**Saccharomyces cerevisiae AKR2 (Probable palmitoyltransferase AKR2)**

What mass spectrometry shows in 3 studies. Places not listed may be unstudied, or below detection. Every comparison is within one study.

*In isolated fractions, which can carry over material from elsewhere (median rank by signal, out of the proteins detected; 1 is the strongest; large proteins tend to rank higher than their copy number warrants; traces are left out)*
cultured cells, vacuolar membrane [#400 of 2600 (1 study)]
cultured cells, ER membranes, Rtn1 immunoisolation [#640 of 2300 (1 study)]

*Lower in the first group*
desiccated and rehydrated soluble fraction vs total lysate [clarified lysate of Saccharomyces cerevisiae BY4742 cells from log-phase culture]: 1.6-fold (n=3)

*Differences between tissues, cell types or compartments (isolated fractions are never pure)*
Elo3-isolated ER membranes vs whole cell lysate [Saccharomyces cerevisiae cells expressing Elo3 bait grown in SCD complete medium]: 10-fold higher (n=3)
Rtn1-isolated ER membranes vs whole cell lysate [Saccharomyces cerevisiae cells expressing Rtn1 bait grown in SCD complete medium]: 9.7-fold higher (n=3)